== Homo sapiens SUSD3, Sushi domain-containing protein 3 ==

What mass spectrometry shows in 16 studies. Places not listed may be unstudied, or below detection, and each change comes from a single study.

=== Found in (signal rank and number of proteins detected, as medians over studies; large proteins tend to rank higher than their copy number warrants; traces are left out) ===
platelets — no. 1200 of 3800 (2 studies, 1000 to 1400)
CD4+ T cells — no. 2200 of 7700 (1 study)
blood neutrophils — no. 2300 of 4700 (2 studies, 1800 to 2900)
neutrophils — no. 2900 of 5000 (1 study)

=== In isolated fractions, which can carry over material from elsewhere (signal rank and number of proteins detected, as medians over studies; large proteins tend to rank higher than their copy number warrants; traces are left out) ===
BJAB cells, cell surface — no. 220 of 940 (1 study)
SUP-B15 cells, cell surface — no. 410 of 2300 (1 study)
MDA-MB-231 cells, extracellular vesicles — no. 460 of 1800 (1 study)

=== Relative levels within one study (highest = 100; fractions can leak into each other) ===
SUP-B15 cells cell surface 100, SEM cells cell surface 31, REH cells cell surface 12, RS4;11 cells cell surface 9, down to BEL-1 cells cell surface 2
SUP-B15 cells 100, CCRF-SB cells 62, COG-LL-356h cells 44, MHH-CALL-4 cells 38, down to MOLT-13 cells 3
fractions of MDA-MB-231 cells: small extracellular vesicles 100, large extracellular vesicles 13, motile vesicles 9, blebbisomes 9

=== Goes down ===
human NCI-H660 cells; compound T (48 h) vs DMSO: quantified only in H660 DMSO (n=3)

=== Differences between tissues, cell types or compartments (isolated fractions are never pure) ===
extracellular vesicles from human MDA-MB-231 breast cancer cells; MoVes vs small EVs: 9.8-fold lower (n=3)

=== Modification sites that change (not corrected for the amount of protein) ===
K204 GlyGly(K) remnant of ubiquitin and ISG15 conjugation (Q96L08): lipid droplets isolated from oleic acid-treated, Mycobacterium tuberculosis-infected human THP-1 macrophages; ISG15 knockdown vs control: 2.1-fold higher (n=3)
S143 phosphorylation (Q96L08): human BL-2 Burkitt lymphoma cells; 30 min anti-IgM stimulation vs unstimulated, both with DMSO solvent: 4.5-fold higher (n=2)
S143 phosphorylation (Q96L08): human SU-DHL-4 cells; additional 10% serum (10 min) vs untreated: 1.5-fold higher (n=4)
Y162 phosphotyrosine (Q96L08): washed blood platelets from healthy adult volunteers; CRP-XL (10 µg/ml, 5 min) vs resting: 1.8-fold lower (n=5)